## Mus musculus Vps35l (VPS35 endosomal protein-sorting factor-like)

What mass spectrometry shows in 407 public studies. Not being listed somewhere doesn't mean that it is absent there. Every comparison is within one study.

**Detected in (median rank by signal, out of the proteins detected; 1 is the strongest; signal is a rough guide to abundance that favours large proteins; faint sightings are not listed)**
  N9 microglia	no. 240 of 6300 (1 study)
  cortical astrocytes	no. 410 of 6500 (1 study)
  intestinal crypts	no. 360 of 4100 (1 study)
  E0771 cells	no. 710 of 6000 (1 study)
  liver endothelial cells	no. 650 of 4100 (1 study)
  B16-F10 cells	no. 940 of 7400 (1 study)
  NSC-34 cells	no. 960 of 6300 (1 study)
  glomeruli	no. 1200 of 9700 (1 study)
  B16 cells	no. 1000 of 5600 (1 study)
  liver sinusoidal endothelial cells	no. 1100 of 6500 (1 study)
  C2C12 cells	no. 1300 of 7200 (1 study)
  preosteoclasts	no. 1100 of 5600 (1 study)
  visceral adipose tissue	no. 1400 of 8700 (1 study)
  B cells	no. 1300 of 6800 (2 studies, 640 to 1900)
  reprogrammed hepatocytes	no. 960 of 3800 (1 study)
  MH22a cells	no. 1300 of 6300 (1 study)
  alveolar macrophages	no. 1100 of 4000 (1 study)
  iKras PDAC cells	no. 1300 of 5100 (1 study)
  embryo head	no. 1600 of 7400 (1 study)
  IMG microglial cells	no. 1700 of 7700 (2 studies, 1300 to 2000)
  microglia	no. 1400 of 5600 (10 studies, middle half 1200 to 2200)
  colon epithelial cells	no. 1700 of 7300 (2 studies, 1100 to 2200)
  spinal cord stem cell cultures	no. 1400 of 4900 (1 study)
  forebrain	no. 1800 of 7600 (1 study)
  cultured microglia	no. 1700 of 7000 (1 study)
  immortalized bone marrow-derived macrophages	no. 1400 of 4400 (3 studies, 1100 to 3100)
  podocytes	no. 1500 of 5500 (2 studies, 1200 to 1900)
  brain endothelial cells	no. 1600 of 5500 (3 studies, 900 to 1900)
  thalamus	no. 2000 of 8800 (1 study)
  spleen B cells	no. 1700 of 5900 (2 studies, 1400 to 1900)
  peritoneal macrophages	no. 1800 of 6800 (1 study)
  lung fibroblasts	no. 1900 of 7100 (1 study)
  AML cells	no. 1700 of 5600 (1 study)
  cancer-associated fibroblasts	no. 1700 of 5500 (1 study)
  activated B cells	no. 2000 of 7800 (2 studies, 1500 to 2600)
  splenic red pulp macrophages	no. 1900 of 6400 (1 study)
  immortalized macrophages	no. 1600 of 4900 (1 study)
  subcutaneous adipose tissue	no. 2000 of 6200 (2 studies, 1400 to 2500)
  hepatoma cells	no. 2300 of 8600 (1 study)
  naive CD4+ T cells	no. 1600 of 4200 (2 studies, 1300 to 2000)
  hippocampal neurons	no. 2200 of 7300 (2 studies, 1600 to 2800)
  bone marrow-derived macrophages	no. 1800 of 5100 (9 studies, middle half 1500 to 2200)
  peritoneal exudate cells	no. 1800 of 4700 (1 study)
  colon (Mus musculus with Citrobacter rodentium)	no. 1800 of 4700 (1 study)
  heart left ventricle	no. 1900 of 5100 (1 study)
  spleen	no. 2300 of 7500 (9 studies, middle half 2000 to 3100)
  pericytes	no. 1900 of 5000 (1 study)
  Hoxb8-derived macrophages	no. 1900 of 5100 (2 studies, 1600 to 2200)
  BV-2 cells	no. 2100 of 6200 (3 studies, 1400 to 2100)
  hepatocytes	no. 2200 of 6600 (3 studies, 1900 to 2300)
  primary myoblasts	no. 2100 of 6000 (1 study)
  glomerular endothelial cells	no. 1700 of 4000 (1 study)
  spinal cord macrophages	no. 2500 of 8400 (1 study)
  bone marrow neutrophils	no. 1800 of 4200 (1 study)
  Ba/F3 cells	no. 2000 of 5300 (2 studies, 1800 to 2300)
  fibroblasts	no. 2200 of 6400 (2 studies, 1900 to 2600)
  bEnd.3 cells	no. 2000 of 5300 (2 studies, 1700 to 2300)
  pancreatic islets	no. 2400 of 7200 (4 studies, 1500 to 3400)
  kidney glomerulus	no. 2700 of 8800 (1 study)
  nucleus pulposus	no. 1900 of 4300 (1 study)
  activated CD4+ T cells	no. 2000 of 4800 (1 study)
  dorsal root ganglion macrophages	no. 1300 of 1900 (1 study)
  embryonic fibroblasts	no. 2400 of 6400 (19 studies, middle half 2100 to 3100)
  MutuDC cells	no. 2400 of 6400 (1 study)
  peritoneal mast cells	no. 2000 of 4700 (1 study)
  Th2 cells	no. 2500 of 7200 (2 studies, 2200 to 2900)
  mini-oocytes	no. 2300 of 6000 (1 study)
  lung	no. 2400 of 6500 (12 studies, middle half 2200 to 3600)
  blood progenitor cells	no. 2700 of 8300 (1 study)
  ovary	no. 2500 of 6900 (2 studies, 2200 to 2800)
  neocortex	no. 2200 of 5100 (1 study)
  adipose tissue	no. 2400 of 6500 (1 study)
  lymph node fibroblastic reticular cells	no. 1600 of 2800 (1 study)
  thoracic aorta	no. 2700 of 7900 (1 study)
  lung neutrophils	no. 2000 of 4200 (1 study)
  lung tumor	no. 2300 of 5500 (1 study)
  kidney	no. 2400 of 5800 (17 studies, middle half 1900 to 2700)
  prefrontal cortex	no. 2400 of 5600 (4 studies, 1200 to 3400)
  LLC cells	no. 2400 of 5500 (1 study)
  lineage-negative bone marrow cells	no. 2000 of 4000 (1 study)
  spinal cord neural stem cells	no. 2400 of 5400 (1 study)
  γδT17 cells	no. 2500 of 6100 (1 study)
  blood basophils	no. 2000 of 3700 (1 study)
  colon	no. 2900 of 8200 (4 studies, 2400 to 3600)
  brown adipose tissue	no. 2200 of 4700 (5 studies, 670 to 3800)
  macrophages	no. 2400 of 5500 (2 studies, 1900 to 3000)
  gonadal white adipocytes	no. 2900 of 7600 (1 study)
  reticulocytes	no. 1600 of 2500 (1 study)
  head	no. 2500 of 5800 (1 study)
  mesangial cells	no. 1900 of 3500 (1 study)
  primary neurons	no. 3200 of 9200 (1 study)
  NCU10K cells	no. 2000 of 3600 (1 study)
  midbrain	no. 2400 of 5100 (1 study)
  cortico-hippocampal neurons	no. 2100 of 3800 (1 study)
  tenocytes	no. 2700 of 6200 (1 study)
  liver	no. 2600 of 5700 (45 studies, middle half 2000 to 3000)
  RAW264.7 cells	no. 2500 of 5300 (3 studies, 1400 to 3700)
  calvarial osteoblasts	no. 2400 of 4800 (1 study)
  distal colon	no. 2700 of 6000 (1 study)
  CLU177 cells	no. 2200 of 4100 (1 study)
  bone marrow-derived dendritic cells (Mus musculus with Murine coronavirus)	no. 1700 of 2600 (1 study)
  marginal zone B cells	no. 2400 of 4900 (1 study)
  splenic marginal zone B cells	no. 2400 of 4900 (1 study)
  NIH-3T3 cells	no. 2600 of 5700 (5 studies, 1900 to 3900)
  hypothalamus	no. 2900 of 6700 (4 studies, 2500 to 4000)
  3T3-L1 adipocytes	no. 1900 of 3000 (1 study)
  diaphragm	no. 2800 of 6100 (1 study)
  brain	no. 2700 of 6000 (23 studies, middle half 1900 to 3600)
  cerebral cortex	no. 2900 of 6700 (8 studies, middle half 2400 to 3200)
  proximal colon	no. 2700 of 5900 (1 study)
  granulosa cells	no. 2000 of 3200 (1 study)
  MIN6 cells	no. 2700 of 5600 (2 studies, 1800 to 3500)
  colon epithelium (Mus musculus with Citrobacter rodentium)	no. 2900 of 6300 (1 study)
  nucleus accumbens	no. 2600 of 5400 (1 study)
  cortical neurons (Mus musculus with West Nile virus)	no. 2500 of 4800 (1 study)
  heart	no. 2600 of 5300 (8 studies, middle half 2000 to 2900)
  Neuro-2a cells	no. 3100 of 7200 (2 studies, 3000 to 3200)
  inhibitory forebrain neurons	no. 2200 of 3800 (1 study)
  cortical GFP-negative cells	no. 2500 of 4700 (1 study)
  natural killer cells	no. 2500 of 4600 (2 studies, 2100 to 2800)
  late 2-cell embryo	no. 2600 of 5200 (2 studies, 2500 to 2800)
  embryonic cerebral cortex	no. 2900 of 6200 (2 studies, 2200 to 3600)
  embryonic stem cells	no. 2900 of 6400 (9 studies, middle half 2600 to 3200)
  blood myeloid cells	no. 2900 of 6000 (1 study)
  late 1-cell embryo	no. 2700 of 5200 (2 studies, 2600 to 2800)
  cortical neurons	no. 2700 of 5500 (7 studies, 1600 to 3900)
  cardiac outflow tract	no. 2900 of 6200 (1 study)
  CGR8 cells	no. 2900 of 6000 (1 study)
  neural retina	no. 2900 of 6200 (2 studies, 2500 to 3400)
  activated splenocytes	no. 2700 of 5000 (1 study)
  AML12 cells	no. 2400 of 4100 (3 studies, 1700 to 2800)
  skin fibroblasts	no. 2800 of 5400 (1 study)
  hippocampus	no. 2700 of 5200 (21 studies, middle half 2400 to 3100)
  ileum	no. 2900 of 6100 (1 study)
  striatum	no. 3100 of 6500 (5 studies, 1900 to 4300)
  ventral tegmental area	no. 2200 of 3200 (1 study)
  small intestine	no. 3000 of 6000 (2 studies, 2500 to 3400)
  cortex	no. 2800 of 5400 (2 studies, 2600 to 3000)
  embryo	no. 2800 of 5400 (2 studies, 2300 to 3400)
  right atrium	no. 2800 of 5500 (2 studies)
  glomerulus	no. 2800 of 5100 (2 studies, 2000 to 3500)
  cardiomyocytes	no. 2900 of 5800 (2 studies, 2800 to 3000)
  LM3 cells	no. 3000 of 5800 (1 study)
  cultured hippocampal neurons	no. 2600 of 4400 (1 study)
  testis	no. 3300 of 7200 (5 studies, 920 to 4000)
  T cells	no. 3200 of 6800 (2 studies, 2200 to 4200)
  bone marrow inflammatory monocytes	no. 3200 of 6700 (1 study)
  spleen T cells	no. 2300 of 3300 (1 study)
  bone marrow	no. 3400 of 7600 (2 studies, 2400 to 4500)
  lung adenocarcinoma cells	no. 2900 of 5500 (1 study)
  naive CD8+ T cells	no. 2700 of 4700 (2 studies, 2100 to 3300)
  retina	no. 3100 of 5900 (6 studies, 1900 to 5000)
  anterior presomitic mesoderm	no. 3500 of 7500 (1 study)
  C2C12 myotubes	no. 2400 of 3800 (3 studies, 2400 to 3400)
  liver-recruited macrophages	no. 2700 of 4600 (1 study)
  somites	no. 3500 of 7500 (1 study)
  CD4+ T cells	no. 3400 of 7100 (6 studies, 2300 to 4900)
  dorsal root ganglion	no. 3600 of 7900 (3 studies, 2800 to 4000)
  left atrium	no. 2900 of 5300 (2 studies, 2800 to 3100)
  cytotoxic T cells	no. 3300 of 6600 (5 studies, 3200 to 3700)
  gonadal adipose tissue	no. 3200 of 6400 (1 study)
  skeletal muscle	no. 3500 of 7500 (2 studies, 2600 to 4500)
  Hoxb8-derived neutrophils	no. 2500 of 3900 (1 study)
  femur	no. 3200 of 6200 (1 study)
  leukemia stem cells	no. 3200 of 6100 (2 studies, 2500 to 3800)
  large intestine	no. 3500 of 7300 (1 study)
  gastruloids	no. 2900 of 5000 (1 study)
  CD8+ T cells	no. 3400 of 6800 (9 studies, middle half 3000 to 3600)
  cerebellum	no. 3300 of 6300 (6 studies, 2400 to 3900)
  Th17 cells	no. 3200 of 6000 (1 study)
  subcutaneous white adipose tissue	no. 3300 of 6100 (3 studies, 3100 to 3600)
  MII oocytes	no. 3100 of 5200 (2 studies, 2900 to 3300)
  gastric epithelial cells	no. 2800 of 4400 (1 study)
  posterior presomitic mesoderm	no. 3700 of 7400 (1 study)
  epididymal white adipose tissue	no. 3400 of 6200 (3 studies, 2600 to 3400)
  spermatocytes	no. 3600 of 7000 (1 study)
  pancreas	no. 3700 of 7400 (2 studies, 3400 to 4100)
  Hepa 1-6 cells	no. 3800 of 7800 (1 study)
  mast cells	no. 3500 of 6600 (1 study)
  thymus	no. 3900 of 7900 (2 studies, 3800 to 3900)
  hematopoietic progenitor cells	no. 3600 of 6600 (1 study)
  kidney tubules	no. 3400 of 6100 (2 studies, 3300 to 3600)
  T-cell blasts	no. 2900 of 4100 (1 study)
  muscle stem cells	no. 3400 of 5800 (2 studies, 3100 to 3700)
  intestinal organoids	no. 3300 of 5300 (2 studies, 3000 to 3500)
  full-grown oocytes	no. 2900 of 4200 (1 study)
  kidney medullary cells	no. 2900 of 4200 (1 study)
  lymph node T cells	no. 3800 of 7000 (1 study)
  right ventricle	no. 3200 of 4900 (2 studies, 3100 to 3300)
  paw skin	no. 3800 of 6900 (2 studies, 3700 to 4000)
  left ventricle	no. 3200 of 4900 (4 studies, 2800 to 3400)
  jejunum	no. 4100 of 7600 (2 studies, 3600 to 4600)
  BMA3.1A7 cells	no. 3500 of 5500 (1 study)
  spermatogonia	no. 4000 of 7300 (1 study)
  mIMCD3 cells	no. 3500 of 5400 (1 study)
  Hoxb8 progenitor cells	no. 3300 of 4800 (1 study)
  stomach	no. 4400 of 7700 (3 studies, 3000 to 4500)
  sciatic nerve	no. 4200 of 7000 (3 studies, 4100 to 4200)
  pancreatic cancer cells	no. 4200 of 7100 (1 study)
  pluripotent stem cells	no. 4400 of 7000 (1 study)
  intestine	no. 5200 of 7800 (2 studies, 5200 to 5300)

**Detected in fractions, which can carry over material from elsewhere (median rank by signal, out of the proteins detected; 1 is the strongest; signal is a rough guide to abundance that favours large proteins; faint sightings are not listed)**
  primary myoblasts, cytoplasm	no. 620 of 3800 (1 study)
  C2C12 cells, cytoplasm	no. 1300 of 6900 (1 study)
  cerebral cortex, synaptoneurosomes	no. 1600 of 8600 (1 study)
  brain endothelial cells, extracellular vesicles	no. 1400 of 4900 (1 study)
  liver, cytoplasm	no. 1800 of 6600 (1 study)
  bone marrow, cytoplasm	no. 2000 of 7300 (1 study)
  bone marrow, membranes	no. 2200 of 8900 (1 study)
  hippocampus, cytosol	no. 2200 of 7800 (1 study)

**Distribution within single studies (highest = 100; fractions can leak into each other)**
  blastocyst 100, late 2-cell embryo 57, morula 55, 8-cell embryo 53, down to MII oocytes 40
  cultured microglia 100, BV-2 cells 66, microglia 44
  spleen 100, lung 90, bone marrow 73, brain 68, down to heart 22
  fractions of neural stem cells: cytosol 100, whole 73, nucleus 29
  fractions of 4T1 cells: blebbisomes 100, large extracellular vesicles 94, small extracellular vesicles 46, 2800 g pellet 33, down to motile vesicles 23

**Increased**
  96 h vs 0 h [mouse embryonic stem cell-derived gastruloids]: 1.6x (n=3)
  120 h vs 0 h [mouse embryonic stem cell-derived gastruloids]: 1.8x (n=3)
  medium from Atg7 knockout adipocytes vs medium from wild type adipocytes, both on high-fat diet [medium conditioned for 24 h by gonadal white adipose tissue adipocytes from high-fat-diet-fed mice]: 1.6x (n=4)
  NPLC0393 vs no NPLC0393, both with CCl4 [liver of male C57BL/6 mice]: 1.4x (n=3)
  4F mini-oocytes (day 21) vs in vivo fully grown oocytes [oocyte-like cells (mini-oocytes) induced in culture from mouse embryonic stem cells vs fully grown oocytes collected from ovaries of mice]: 2.6x (n=3)
  8F mini-oocytes (day 21) vs in vivo fully grown oocytes [oocyte-like cells (mini-oocytes) induced in culture from mouse embryonic stem cells vs fully grown oocytes collected from ovaries of mice]: 2.9x (n=3)
  Pkp2 conditional knockout vs control [right ventricle of mice]: 1.3x (n=5)

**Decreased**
  LPS + IL-4 stimulation vs naive [primary B cells from mouse lymph nodes, activated in culture]: 2x (n=3)
  activated vs naive [primary B cells from mouse lymph nodes]: 1.6x (n=3)
  anti-CD40 + IL-4 (40 h) vs naive [B cells purified from lymph nodes of adult C57BL/6 mice]: 1.9x (n=3)
  anti-IgM + anti-CD40 (40 h) vs naive [B cells purified from lymph nodes of adult C57BL/6 mice]: 1.6x (n=3)
  anti-IgM + anti-CD40 + IL-4 (40 h) vs naive [B cells purified from lymph nodes of adult C57BL/6 mice]: 1.8x (n=3)
  anti-IgM + IL-4 (40 h) vs naive [B cells purified from lymph nodes of adult C57BL/6 mice]: 1.9x (n=3)
  CD3/CD28 stimulation for 48 h vs not stimulated, Foxk1 knockout [CD8+ T cells from wild-type mice]: 1.5x (n=4)
  wild-type C. rodentium-attached cells (6 dpi) vs uninfected [EpCAM+ colonic epithelial cells sorted from distal colon of C57BL/6 mice]: 2.5x (n=3)
  CRM12 C. rodentium-attached cells (6 dpi) vs uninfected [EpCAM+ colonic epithelial cells sorted from distal colon of C57BL/6 mice]: 2.5x (n=3)
  48 h of epiblast-like cell induction vs untreated [mouse embryonic stem cells (E14TG2a) differentiated towards epiblast-like cells]: 2.6x (n=4)
  72 h of epiblast-like cell induction vs untreated [mouse embryonic stem cells (E14TG2a) differentiated towards epiblast-like cells]: 1.7x (n=4)
  epiblast-like stem cells (72 h) vs 2iL ground state [mouse E14Tg2a embryonic stem cells]: 1.9x (n=3)
  2iL to serum/LIF for 3 days vs 2iL [mouse E14Tg2a embryonic stem cells]: 1.8x (n=3)
  epiblast-like cells (48 h differentiation) vs naive embryonic stem cells, both wild type [epiblast-like cells differentiated for 48 h from mouse J1 embryonic stem cells vs naive mouse J1 embryonic stem cells cultured in 2i/LIF]: 12x (n=3)
  18 months vs 10 weeks of age [frontal cortex of wild-type mice]: 2.1x (n=4)
  LPS (6 h) vs untreated [immortalized mouse macrophages (wild type)]: 1.7x (n=3)
  LPS (24 h) vs untreated [immortalized mouse macrophages (wild type)]: 1.5x (n=3)
  unilateral ureteral obstruction vs sham operation [kidney of adult mice]: 2.1x (n=5)
  zygotene vs leptotene spermatocytes [sorted male germ cells from mouse testis]: 1.6x (n=3)

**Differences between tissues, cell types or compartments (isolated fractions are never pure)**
  MoVes vs large EVs [extracellular vesicles from mouse 4T1 breast cancer cells]: 4.8x lower (n=3)
  liver vs brain [Mus musculus]: 1.4x higher (n=2)
  nucleus vs whole cell input [mouse neural stem cells]: 2.5x lower (n=4)
  nucleus vs cytosol [mouse neural stem cells]: 3.5x lower (n=4)
  right atrium vs right ventricle [heart tissue of mice]: 1.7x higher (n=3)
  thymus vs spleen [Mus musculus]: 4x lower (n=3)